**Gprc5a, Retinoic acid-induced protein 3 in Mus musculus**

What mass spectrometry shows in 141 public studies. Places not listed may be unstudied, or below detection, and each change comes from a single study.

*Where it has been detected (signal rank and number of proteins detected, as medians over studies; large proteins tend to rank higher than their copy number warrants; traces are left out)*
• lung	#280 of 5000 (22 studies, middle half 150 to 540)
• hepatoma cells	#440 of 8600 (1 study)
• pancreatic cancer cells	#430 of 7100 (1 study)
• bronchoalveolar lavage fluid	#300 of 1100 (3 studies, 210 to 370)
• RIL-175 cells	#420 of 1900 (1 study)
• MH22a cells	#890 of 6300 (1 study)
• small cell lung cancer cells	#880 of 5700 (1 study)
• feces (microbial community with Mus musculus)	#370 of 750 (1 study)
• Hepa 1-6 cells	#1200 of 6100 (2 studies, 400 to 2000)
• tenocytes	#1500 of 6200 (1 study)
• lung adenocarcinoma cells	#1600 of 5500 (1 study)
• alveolar type 2 cells	#1300 of 3700 (1 study)
• NIH-3T3 cells	#1900 of 6800 (3 studies, 1700 to 3500)
• mIMCD-3 cells	#1600 of 5100 (2 studies, 980 to 2300)
• trachea	#820 of 1300 (1 study)
• kidney medullary cells	#1500 of 4200 (1 study)
• lung tumor-derived cells	#1000 of 1800 (1 study)
• pancreatic cancer organoids	#1900 of 5100 (1 study)
• colon	#2600 of 8800 (3 studies, 2000 to 6600)
• colon epithelial cells	#2200 of 5800 (4 studies, 1100 to 3300)
• AML12 cells	#1900 of 4100 (3 studies, 780 to 2300)
• MEF cells	#2200 of 5100 (1 study)
• renal proximal tubule cells	#1400 of 2000 (1 study)
• intestinal epithelial cells	#2600 of 7300 (1 study)
• lung tumor	#2200 of 5000 (2 studies, 1800 to 2600)
• CLU177 cells	#2000 of 4100 (1 study)
• podocytes	#2700 of 7400 (1 study)
• C2C12 cells	#2500 of 6100 (2 studies, 2500 to 2600)
• pulmonary artery smooth muscle cells	#1500 of 2200 (1 study)
• muscle stem cells	#2700 of 6900 (1 study)
• colon epithelium (Mus musculus with Citrobacter rodentium)	#2800 of 6300 (1 study)
• blastocyst	#2300 of 4400 (3 studies, 870 to 3400)
• distal colon	#2800 of 6000 (1 study)
• embryonic fibroblasts	#3000 of 6700 (14 studies, middle half 2000 to 3600)
• aorta	#2700 of 4800 (1 study)
• lung fibroblasts	#3300 of 7100 (1 study)
• bEnd.3 cells	#3000 of 5600 (1 study)
• Pfa1 cells	#2600 of 4100 (1 study)
• stomach	#3600 of 7400 (2 studies)
• E0771 cells	#3300 of 6000 (1 study)
• embryonic stem cells	#3400 of 5900 (10 studies, middle half 2900 to 4400)
• iKras PDAC cells	#3300 of 5100 (1 study)
• LM3 cells	#3700 of 5800 (1 study)
• proximal colon	#3900 of 5900 (1 study)
• CD8+ T cells	#4700 of 7700 (1 study)

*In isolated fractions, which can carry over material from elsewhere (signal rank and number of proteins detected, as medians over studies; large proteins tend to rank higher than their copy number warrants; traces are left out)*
• lung, nuclear extract	#220 of 7400 (1 study)
• lung, extracellular vesicles	#140 of 2600 (1 study)
• bronchoalveolar lavage fluid, extracellular vesicles	#48 of 280 (2 studies, 31 to 65)
• embryonic stem cells, cell surface	#140 of 1000 (1 study)
• HCA1 hepatocellular carcinoma cells, extracellular vesicles	#140 of 560 (1 study)
• lung, integral membranes	#400 of 2200 (1 study)
• C2C12 cells, nucleus	#660 of 5800 (1 study)
• brain endothelial cells, extracellular vesicles	#650 of 4900 (1 study)
• dermal microvascular endothelial cells, extracellular vesicles	#610 of 3300 (1 study)
• E0771 LM2 cells, plasma membrane	#850 of 3300 (1 study)
• mesothelial cells, membranes	#1600 of 6000 (1 study)

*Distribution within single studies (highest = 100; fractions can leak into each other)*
• lung 100, skeletal muscle 55, spleen 28, kidney 20, down to liver 15
• lung 100
• lung 100, stomach 3, large intestine 2
• fractions of 4T1 cells: small extracellular vesicles 100, large extracellular vesicles 71, motile vesicles 69, 2800 g pellet 38, down to blebbisomes 35

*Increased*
• mouse oocytes and preimplantation embryos | 8-cell embryo vs 4-cell embryo | quantified only in 8-cell (n=3)
• mouse brain endothelial bEnd.3 cells | 5 uM corticosterone (24 h) vs medium control | 1.8-fold (n=5)
• isolated colonic epithelial cells of mice | epithelial Dhps deletion vs floxed control, both infected with Citrobacter rodentium | 1.9-fold (n=3)
• EpCAM+ colonic epithelial cells sorted from distal colon of C57BL/6 mice | CRM12 C. rodentium-attached cells (6 dpi) vs uninfected | 1.6-fold (n=3)
• EpCAM+ colonic epithelial cells sorted from distal colon of C57BL/6 mice | C. rodentium-attached vs non-attached cells, wild-type infection at 6 dpi | 1.7-fold (n=3)
• EpCAM+ colonic epithelial cells sorted from distal colon of C57BL/6 mice | C. rodentium-attached vs non-attached cells, CRM12 infection at 6 dpi | 2-fold (n=3)
• mouse embryonic fibroblasts and early iPSC colonies during reprogramming with Yamanaka factors | CYLD-deficient vs wild-type, day 3 of reprogramming | 1.6-fold (n=3)
• mouse embryonic fibroblasts and early iPSC colonies during reprogramming with Yamanaka factors | day 3 vs day 0 of reprogramming, wild-type | 1.9-fold (n=3)
• mouse embryonic fibroblasts and early iPSC colonies during reprogramming with Yamanaka factors | day 3 vs day 0 of reprogramming, CYLD-deficient | 1.9-fold (n=3)
• mouse E14Tg2a embryonic stem cells | 2iL to serum/LIF for 1 day vs 2iL | 6.6-fold (n=3)
• mouse EPP2 pancreatic cancer cells with doxycycline-induced Cas9 | Elp3 knockout vs control, both with 50 nM rapamycin | 2.1-fold (n=5)
• mouse EPP2 pancreatic cancer cells with doxycycline-induced Cas9 | 50 nM rapamycin (40 h) vs DMSO in Ctu1 knockout cells | 2.1-fold (n=5)
• mouse EPP2 pancreatic cancer cells with doxycycline-induced Cas9 | 50 nM rapamycin (40 h) vs DMSO in Elp3 knockout cells | 1.7-fold (n=5)
• isolated glomeruli from kidneys of mice | nephrin immunization vs PBS control | 2-fold (n=6)
• mouse Hepa1-6 hepatoma cells | 6-AN/Cys@ZIF-8 (24 h) vs untreated | 1.9-fold (n=4)
• primary hepatocytes isolated from mouse liver, cultured | Lrrc58 siRNA A vs scramble siRNA | 1.9-fold (n=5)
• RNA-crosslinked protein interface fraction (OOPS) of mouse iKras pancreatic ductal adenocarcinoma cells | Kras G12D induction (doxycycline 24 h) vs uninduced | 1.8-fold (n=6)
• kidney of male mice | ischemia-reperfusion injury vs sham, both on control diet | 3.1-fold (n=3)
• isolated glomeruli of mice | anti-THSD7A IgG vs control IgG, in wild-type mice | 1.9-fold (n=7)
• mouse MBEC4 brain microvascular endothelial cells | low arginine vs normal arginine medium, both with GCN2iB | 1.5-fold (n=3)
• mouse embryonic fibroblast (MEF) cells | osmotic stress (sucrose 450 mosm/L, 24 h) vs control medium, both mock transfected | 2.3-fold (n=5)
• mouse embryonic fibroblast (MEF) cells | osmotic stress (sucrose 450 mosm/L, 24 h) vs control medium, both Bpgm knockdown | 1.9-fold (n=5)
• mouse NIH-3T3 fibroblasts | valinomycin with oleic acid vs valinomycin alone | quantified only in Valinomycin + oleic acid (n=3)
• pancreas of mice | cerulein-induced acute pancreatitis vs sham | quantified only in AP (n=6)
• RAW264.7-Dox-Cas9 mouse macrophage cells with Cas9 induced by doxycycline | Psmb7 knockout vs ROSA control knockout, untreated | 2.9-fold (n=3)
• RAW264.7-Dox-Cas9 mouse macrophage cells with Cas9 induced by doxycycline | Psmb7 knockout vs ROSA control knockout, both stimulated with LPS | 3.4-fold (n=3)

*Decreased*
• secreted proteins in concentrated culture supernatant of mouse 9091 pancreatic cancer cells | trametinib plus nintedanib (3 days) vs untreated | quantified only in 9091 control (n=3)
• secreted proteins in concentrated culture supernatant of mouse 9091 pancreatic cancer cells | trametinib plus nintedanib (7 days) vs untreated | quantified only in 9091 control (n=3)
• bronchoalveolar lavage fluid of mice | LPS (48 h) vs unchallenged, wild type mice | 2.2-fold
• bronchoalveolar lavage fluid of mice | LPS (48 h) vs unchallenged, mannose receptor knockout mice | 2-fold
• mouse E14Tg2a embryonic stem cells | 2iL to serum/LIF for 3 days vs 2iL | 4.8-fold (n=3)
• mouse embryonic stem cell-derived gastruloids | 96 h vs 0 h | quantified only in 0 h (n=3)
• intestinal epithelial cells isolated from the colon of mice | wild-type Citrobacter rodentium infection vs uninfected | 1.4-fold (n=2)
• cultured mouse keratinocytes co-cultured with dermal fibroblasts | Foxn1 overexpression vs GFP control, both in normoxia | 1.5-fold
• kidney of male mice | methionine-deprived diet vs control diet, both after ischemia-reperfusion injury | 1.6-fold (n=3)
• lung tissue of mice | bleomycin vs saline, in Vcan heterozygous mice | 2-fold (n=3)
• lung of adult C57BL/6J mice | bleomycin (21 days) vs PBS, in wild type | 1.5-fold (n=3)
• mouse lung tumor-derived cells expressing Eml4-Alk variant 1 | brigatinib vs DMSO | 7.9-fold (n=4)
• superior mesenteric artery of 14-week-old mice | smooth muscle-specific LRP1 knockout vs wild type | quantified only in wild type (n=4)
• tears of adult female mice | corneal abrasion (18 h) vs basal, in Pax6+/+ mice | 1.5-fold (n=5)

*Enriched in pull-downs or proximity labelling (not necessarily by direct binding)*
• streptavidin pull-downs of V5-FZD4-BioID from mouse bEnd.3 brain endothelial cells vs streptavidin pull-downs of GFP-BioID from mouse bEnd.3 brain endothelial cells | FZD4-BioID pull-down vs GFP-BioID pull-down | 3.8-fold (n=2)
• TurboID streptavidin pull-downs from mouse embryonic fibroblast cells | TurboID pull-down vs general negative control | 3.3-fold (n=5)
• chromatin immunoprecipitates from formaldehyde-crosslinked lung of C57BL/6N mice | BMAL1 pull-down vs IgG control, ZT4 | 2.5-fold (n=3)
• chromatin immunoprecipitates from formaldehyde-crosslinked lung of C57BL/6N mice | BMAL1 pull-down vs IgG control, ZT7 | 2.4-fold (n=3)
• probe-labelled protein pull-downs from mouse PDA530 Met pancreatic cancer cells overexpressing ZDHHC20 | ZDHHC20 Y181G vs wild-type ZDHHC20, both with C18-Bz palmitate probe | 2.7-fold (n=4)
• anti-FLAG pull-downs from conditionally immortalized mouse podocytes (hsMPs) expressing 3XFLAG-tagged protein | 3XFLAG-YAP pull-down vs 3XFLAG-Ruby pull-down | quantified only in YAP bait (n=5)
• anti-FLAG pull-downs from conditionally immortalized mouse podocytes (hsMPs) expressing 3XFLAG-tagged protein | 3XFLAG-TAZ pull-down vs 3XFLAG-Ruby pull-down | quantified only in TAZ bait (n=5)

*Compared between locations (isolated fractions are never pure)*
• Mus musculus | cTECs vs mTECs | 2-fold higher (n=3)
• Mus musculus | distal vs proximal colon epithelium | quantified only in distal colon (n=4)
• Mus musculus | heart vs skeletal muscle | 3.4-fold lower (n=4)
• Mus musculus | lung vs kidney | quantified only in lung (n=3)
• Mus musculus nuclear extract | lung vs liver, ZT10 | quantified only in Lung ZT10 (n=3)

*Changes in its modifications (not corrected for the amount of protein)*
• S294 phosphorylation (Q8BHL4): ULK1/ULK2 double knockout mouse embryonic fibroblasts | HBSS starvation (1 h) vs fed DMEM, in ULK1-re-expressing cells | 2.2-fold higher (n=5)
• S294 phosphorylation (Q8BHL4): ULK1/ULK2 double knockout mouse embryonic fibroblasts | human ULK1 re-expression vs vector control, both starved in HBSS | 27-fold higher (n=5)
• S303 phosphorylation (Q8BHL4): mouse NMuMG mammary epithelial cells stably expressing the indicated construct | full-length Fgfr2 overexpression vs GFP | 1.5-fold lower (n=4)
• S344 phosphorylation (Q8BHL4): mouse embryonic stem cells (E14TG2a) differentiated towards epiblast-like cells | 72 h of epiblast-like cell induction vs untreated | quantified only in 0 min (n=4)
• S344 phosphorylation (Q8BHL4): mouse NIH3T3 cell clones stably expressing human Erk1 | day 3 vs day 1 after plating, wild-type Erk1 | 3.4-fold lower (n=3)
• S344 phosphorylation (Q8BHL4): mouse NIH3T3 cell clones stably expressing human Erk1 | day 3 vs day 1 after plating, Erk1 R84H | 3.7-fold lower (n=3)
• S344 phosphorylation (Q8BHL4): mouse NIH3T3 cell clones stably expressing human Erk1 | day 3 vs day 1 after plating, Erk1 R84S | 2.9-fold lower (n=3)
• Y318 phosphotyrosine (Q8BHL4): mouse NMuMG mammary epithelial cells stably expressing the indicated construct | Fgfr2 lacking exon 18 vs full-length Fgfr2 | 2.6-fold higher (n=3)
• Y346 phosphorylation (Q8BHL4): mouse NMuMG mammary epithelial cells stably expressing the indicated construct | Fgfr2 lacking exon 18 overexpression vs GFP | quantified only in Fgfr2-dE18 (n=4)
• Y346 phosphorylation (Q8BHL4): mouse NMuMG mammary epithelial cells stably expressing the indicated construct | Fgfr2 lacking exon 18 vs full-length Fgfr2 | quantified only in Fgfr2-dE18 (n=4)